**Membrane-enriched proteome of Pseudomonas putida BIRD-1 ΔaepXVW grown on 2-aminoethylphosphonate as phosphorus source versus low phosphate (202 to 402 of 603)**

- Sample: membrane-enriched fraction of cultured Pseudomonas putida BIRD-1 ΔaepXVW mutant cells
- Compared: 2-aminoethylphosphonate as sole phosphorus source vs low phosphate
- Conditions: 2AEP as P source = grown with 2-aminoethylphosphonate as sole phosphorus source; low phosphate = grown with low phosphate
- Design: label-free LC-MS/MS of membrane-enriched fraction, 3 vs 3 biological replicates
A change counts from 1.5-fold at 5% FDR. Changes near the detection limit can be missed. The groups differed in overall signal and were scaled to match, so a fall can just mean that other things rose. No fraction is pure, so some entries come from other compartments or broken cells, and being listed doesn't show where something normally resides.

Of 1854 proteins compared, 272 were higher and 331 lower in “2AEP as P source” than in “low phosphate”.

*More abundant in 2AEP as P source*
Gene,Protein,Fold change,Consistent replicates
PPUBIRD1_0824,Methyl-accepting chemotaxis sensory transducer,4.9x,3/3
PPUBIRD1_4084,L-carnitine dehydratase/bile acid-inducible protein F,4.9x,3/3
PPUBIRD1_2166,"Aldehyde oxidase and xanthine dehydrogenase, molybdopterin binding protein",4.8x,3/3
PPUBIRD1_3018,"Phosphate ABC transporter, inner membrane subunit PstA",4.8x,3/3
aspC,,4.8x,3/3
PPUBIRD1_0763,ThiJ/PfpI domain protein,4.8x,3/3
PPUBIRD1_3769,Amidotransferase,4.7x,3/3
PPUBIRD1_5052,Aldehyde dehydrogenase family protein,4.7x,3/3
pssA,,4.7x,3/3
PPUBIRD1_4945,FAD linked oxidase domain-containing protein,4.6x,3/3
uvrB,,4.6x,3/3
PPUBIRD1_4180,3-oxoadipate enol-lactonase,4.6x,3/3
PPUBIRD1_1154,Succinylglutamate desuccinylase/aspartoacylase,4.6x,3/3
PPUBIRD1_1187,GGDEF domain-containing protein,4.6x,3/3
PPUBIRD1_1945,PAS/PAC sensor signal transduction histidine kinase,4.5x,3/3
PPUBIRD1_3668,Oxidoreductase,4.4x,3/3
nudE,,4.4x,3/3
PPUBIRD1_3521,ABC transporter ATP-binding protein,4.4x,3/3
PPUBIRD1_1734,Isocitrate lyase,4.4x,3/3
PPUBIRD1_3017,Phosphate import ATP-binding protein pstB 1,4.3x,3/3
PPUBIRD1_0815,Histidine kinase,4.2x,3/3
PPUBIRD1_3245,Acyl-CoA dehydrogenase domain-containing protein,4.2x,3/3
PPUBIRD1_3374,TatD-related deoxyribonuclease,4.1x,3/3
asd,,4.1x,3/3
PPUBIRD1_1990,Putative phage repressor,4.1x,3/3
nrdB,,4.1x,3/3
ispA,,4.1x,3/3
nrdA,,4x,3/3
PPUBIRD1_2417,Putative GAF sensor protein,4x,3/3
PPUBIRD1_1677,3-oxoacyl-(acyl carrier protein) synthase I,4x,3/3
surE,,3.9x,3/3
PPUBIRD1_2082,FAD dependent oxidoreductase,3.9x,3/3
PPUBIRD1_1179,FAD dependent oxidoreductase,3.9x,3/3
PPUBIRD1_2995,Aldehyde dehydrogenase,3.8x,3/3
PPUBIRD1_3643,"2,4-dienoyl-CoA reductase",3.7x,3/3
PPUBIRD1_5006,Alcohol dehydrogenase,3.7x,3/3
PPUBIRD1_0581,"Hypothetical protein, conserved",3.7x,3/3
PPUBIRD1_3523,MOSC domain containing protein,3.6x,3/3
PPUBIRD1_0407,Acyl-CoA dehydrogenase domain-containing protein,3.6x,3/3
prfC,,3.6x,3/3
mmsA,,3.5x,3/3
PPUBIRD1_4541,Superfamily I DNA/RNA helicase-like protein,3.5x,3/3
tyrB_2,,3.5x,3/3
PPUBIRD1_3999,D-isomer specific 2-hydroxyacid dehydrogenase family protein,3.4x,3/3
ftsZ,,3.4x,3/3
PPUBIRD1_4570,PhoH family protein,3.4x,3/3
trxB,,3.4x,3/3
speA,,3.4x,3/3
PPUBIRD1_3852,Sensory box protein/GGDEF family protein,3.4x,3/3
PPUBIRD1_4553,KAP P-loop domain-containing protein,3.4x,3/3
PPUBIRD1_3365,ErfK/YbiS/YcfS/YnhG family protein,3.3x,3/3
proA,,3.3x,3/3
PPUBIRD1_0519,Bacterioferritin,3.2x,3/3
gcp,,3.2x,3/3
PPUBIRD1_2048,"Hypothetical protein, conserved",3.2x,3/3
PPUBIRD1_0591,Ethanolamine ammonia-lyase light chain,3.2x,3/3
PPUBIRD1_0405,Acyl-CoA dehydrogenase domain-containing protein,3.2x,3/3
PPUBIRD1_2376,Hpt sensor hybrid histidine kinase,3.2x,3/3
PPUBIRD1_0849,HlyD family type I secretion membrane fusion protein,3.2x,3/3
PPUBIRD1_0814,Response regulator/TPR domain-containing protein,3.2x,3/3
ispB,,3.2x,3/3
betB,,3.2x,3/3
PPUBIRD1_1772,Malto-oligosyltrehalose synthase,3.2x,3/3
PPUBIRD1_5013,Polyphosphate kinase,3.2x,3/3
PPUBIRD1_3710,Malonyl CoA-acyl carrier protein transacylase,3.1x,3/3
PPUBIRD1_3731,Glutathione S-transferase domain-containing protein,3.1x,3/3
PPUBIRD1_0850,ABC transporter related protein,3.1x,3/3
pstA,,3.1x,3/3
bfr,,3.1x,3/3
PPUBIRD1_1463,Beta-ketoacyl-acyl-carrier-protein synthase I,3.1x,3/3
rpoS,,3.1x,3/3
ctpL,,3x,3/3
gltA,,3x,3/3
PPUBIRD1_0189,Formyl-CoA transferase,3x,3/3
aguA,,3x,3/3
PPUBIRD1_2247,Short-chain dehydrogenase/reductase SDR,3x,3/3
PPUBIRD1_3179,GAF domain/GGDEF domain-containing protein,3x,3/3
glk,,3x,3/3
PPUBIRD1_1310,Nitroreductase,3x,3/3
PPUBIRD1_4977,Putative aminotransferase,3x,3/3
PPUBIRD1_4715,Aldo/keto reductase,3x,3/3
phoU,,2.9x,3/3
fadA,,2.9x,3/3
cyoA,,2.9x,3/3
PPUBIRD1_0915,Ornithine decarboxylase,2.9x,3/3
PPUBIRD1_3722,3-deoxy-manno-octulosonate cytidylyltransferase,2.9x,3/3
PPUBIRD1_5120,Binding-protein-dependent transport systems inner membrane component,2.8x,3/3
fruB,,2.8x,3/3
PPUBIRD1_3349,Putative AcnD-accessory protein PrpF,2.8x,3/3
arcA,,2.8x,3/3
fadB_3,,2.7x,3/3
tgt,,2.7x,3/3
acnA,,2.7x,3/3
glyA_2,,2.7x,3/3
PPUBIRD1_3489,Response regulator,2.7x,3/3
PPUBIRD1_1010,KpsF/GutQ family protein,2.7x,3/3
PPUBIRD1_1110,Glutamate synthase (NADPH),2.7x,3/3
PPUBIRD1_2008,Beta-ketothiolase,2.7x,3/3
PPUBIRD1_4214,"Hypothetical protein, conserved",2.7x,3/3

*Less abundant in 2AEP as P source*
Symbol,Description,Fold change,Consistent replicates
hmuV,,7x,3/3
PPUBIRD1_1786,Allantoate amidohydrolase,7x,3/3
PPUBIRD1_0130,"Hypothetical protein, conserved",6.7x,3/3
PPUBIRD1_0566,"TonB-dependent receptor, plug",6.7x,3/3
PPUBIRD1_5098,NAD-dependent epimerase/dehydratase,6.5x,3/3
PPUBIRD1_0449,Spermidine/putrescine ABC transporter ATPase,6.5x,3/3
PPUBIRD1_1083,Sulfatase domain-containing protein,6.3x,2/2
rpmC,,6.2x,3/3
PPUBIRD1_3450,Alpha/beta fold family hydrolase,6.2x,2/2
hfq,,6.1x,3/3
PPUBIRD1_3632,RND efflux transporter,5.9x,3/3
PPUBIRD1_1135,Ribonuclease T,5.9x,2/2
PPUBIRD1_0964,"Hypothetical protein, conserved",5.9x,3/3
PPUBIRD1_1629,Linear gramicidin synthase subunit B,5.9x,2/2
PPUBIRD1_2576,Universal stress protein,5.9x,3/3
PPUBIRD1_3110,General substrate transporter,5.8x,3/3
wbpV,,5.7x,3/3
PPUBIRD1_0789,NAD-dependent epimerase/dehydratase,5.7x,3/3
pyrC,,5.6x,3/3
fadB2,,5.4x,2/2
fadD2,,5.3x,3/3
PPUBIRD1_2608,Polysaccharide export protein,5.2x,3/3
PPUBIRD1_1008,"Hypothetical protein, conserved",5.2x,3/3
PPUBIRD1_4812,"Amino acid ABC transporter, periplasmic amino acid-binding protein",5.2x,3/3
PPUBIRD1_0441,Chaperone surA,5.1x,3/3
kdsA,,5.1x,3/3
PPUBIRD1_1007,"Hypothetical protein, conserved",5.1x,3/3
oprQ,,4.9x,3/3
PPUBIRD1_1120,Polar amino acid ABC transporter inner membrane subunit,4.9x,3/3
livM,,4.8x,2/2
PPUBIRD1_1935,"Hypothetical protein, conserved",4.8x,3/3
PPUBIRD1_4338,Type IV pilus assembly PilZ,4.8x,2/2
PPUBIRD1_2370,"Two component, sigma54 specific, transcriptional regulator, Fis family",4.8x,3/3
PPUBIRD1_1988,Alginate lyase 2,4.7x,3/3
cps5A,,4.7x,2/2
csuC,,4.7x,3/3
PPUBIRD1_0852,"Surface adhesion protein, putative",4.7x,3/3
PPUBIRD1_0759,Secretion protein HlyD family protein,4.7x,3/3
cysE,,4.7x,3/3
lon_2,,4.6x,3/3
PPUBIRD1_3108,Glyoxalase/bleomycin resistance protein/dioxygenase,4.6x,3/3
PPUBIRD1_0812,"Hypothetical protein, conserved",4.6x,3/3
PPUBIRD1_0385,TonB-dependent siderophore receptor,4.5x,3/3
PPUBIRD1_3747,DEAD-box ATP dependent DNA helicase,4.4x,3/3
PPUBIRD1_3805,Lipopolysaccharide biosynthesis protein,4.4x,3/3
PPUBIRD1_3360,Universal stress protein,4.3x,2/2
PPUBIRD1_2276,"Hypothetical protein, conserved",4.2x,3/3
groES,,4.2x,3/3
fur,,4.2x,3/3
PPUBIRD1_4015,Outer membrane chaperone Skp (OmpH),4.2x,3/3
PPUBIRD1_3520,Universal stress protein,4.1x,3/3
PPUBIRD1_0634,Methyl-accepting chemotaxis sensory transducer,4.1x,3/3
PPUBIRD1_0960,"Hypothetical protein, conserved",4.1x,3/3
PPUBIRD1_0937,"Hypothetical protein, conserved",4.1x,3/3
PPUBIRD1_1771,"Hypothetical protein, conserved",4x,3/3
PPUBIRD1_3793,Methyl-accepting chemotaxis sensory transducer,4x,3/3
infC,,4x,3/3
PPUBIRD1_5121,Phosphate binding protein,3.9x,3/3
PPUBIRD1_0359,Glutathione-independent formaldehyde dehydrogenase,3.9x,3/3
PPUBIRD1_1118,ABC transporter related protein,3.7x,3/3
rplX,,3.7x,3/3
PPUBIRD1_0599,"Hypothetical protein, conserved",3.7x,3/3
PPUBIRD1_1270,Peptidase M48 Ste24p,3.7x,3/3
PPUBIRD1_2874,Methyl-accepting chemotaxis sensory transducer,3.6x,3/3
rpsO,,3.6x,2/2
PPUBIRD1_4811,"Polar amino acid ABC transporter, inner membrane subunit",3.6x,3/3
pprA,,3.6x,3/3
PPUBIRD1_3102,"Hypothetical protein, conserved",3.5x,3/3
cadA,,3.5x,3/3
ndh,,3.4x,3/3
PPUBIRD1_4196,"Transcriptional regulator MvaT, P16 subunit",3.4x,3/3
PPUBIRD1_4621,SPFH domain-containing protein/band 7 family protein,3.4x,3/3
algU,,3.4x,3/3
PPUBIRD1_0609,Acetyl-CoA carboxylase biotin carboxyl carrier protein subunit,3.4x,3/3
cfaA,,3.3x,3/3
PPUBIRD1_4650,Branched chain amino acid ABC transporter ATP-binding protein,3.3x,3/3
PPUBIRD1_1997,"Hypothetical protein, conserved",3.3x,3/3
ihfA,,3.3x,3/3
PPUBIRD1_0233,CBS domain-containing protein,3.2x,3/3
PPUBIRD1_1108,"Hypothetical protein, conserved",3.2x,3/3
cox2,,3.2x,3/3
fklB_2,,3.2x,3/3
PPUBIRD1_1948,CsrA-like carbon storage regulator,3.2x,3/3
PPUBIRD1_2367,Sensor histidine kinase,3.1x,3/3
rplL,,3.1x,3/3
mqo3,,3.1x,3/3
PPUBIRD1_1836,Choline/carnitine/betaine transporter family protein,3x,3/3
rpsS,,3x,3/3
rpmG,,2.9x,3/3
lolD,,2.9x,3/3
PPUBIRD1_3431,"Hypothetical protein, conserved",2.9x,3/3
PPUBIRD1_2843,Surface antigen (D15),2.9x,3/3
bdhA,,2.9x,3/3
PPUBIRD1_2375,Methyl-accepting chemotaxis sensory transducer,2.8x,3/3
PPUBIRD1_2601,Polysaccharide biosynthesis protein,2.8x,3/3
PPUBIRD1_4115,Quinoprotein glucose dehydrogenase A,2.8x,3/3
cox1,,2.8x,3/3
livG,,2.7x,3/3
PPUBIRD1_1352,ATP-dependent RNA helicase hrpA,2.7x,3/3
PPUBIRD1_3532,Putative lipoprotein,2.7x,3/3

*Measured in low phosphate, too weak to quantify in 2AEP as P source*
Gene,Name,Replicates detected
PPUBIRD1_2089,MaoC-related acyl dehydratase,3/3
PPUBIRD1_2527,Major facilitator transporter,3/3